Fructosyl-valine

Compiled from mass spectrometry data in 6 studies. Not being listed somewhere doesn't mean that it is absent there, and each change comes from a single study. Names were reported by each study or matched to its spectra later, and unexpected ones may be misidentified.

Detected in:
latex (Hevea brasiliensis)	1 study
T cells (Homo sapiens)	1 study
IMR-90 cells (Homo sapiens)	1 study
blood plasma (Mus musculus)	1 study
liver (Mus musculus)	1 study
cultured cells (Porphyromonas gingivalis)	1 study